== cspA (Cold shock protein) in Citrobacter rodentium ==

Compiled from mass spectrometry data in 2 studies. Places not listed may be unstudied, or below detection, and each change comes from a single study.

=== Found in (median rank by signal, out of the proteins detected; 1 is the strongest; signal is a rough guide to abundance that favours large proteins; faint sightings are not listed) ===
- colon epithelium (Mus musculus with Citrobacter rodentium): rank 3900 of 6300 (1 study)

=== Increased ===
- wild-type C. rodentium-attached cells (6 dpi) vs uninfected, in EpCAM+ colonic epithelial cells sorted from distal colon of C57BL/6 mice: 32x (n=3)
- CRM12 C. rodentium-attached cells (6 dpi) vs uninfected, in EpCAM+ colonic epithelial cells sorted from distal colon of C57BL/6 mice: 8.5x (n=3)
- C. rodentium-attached vs non-attached cells, wild-type infection at 6 dpi, in EpCAM+ colonic epithelial cells sorted from distal colon of C57BL/6 mice: 17x (n=3)
- C. rodentium-attached vs non-attached cells, CRM12 infection at 6 dpi, in EpCAM+ colonic epithelial cells sorted from distal colon of C57BL/6 mice: 4.1x (n=3)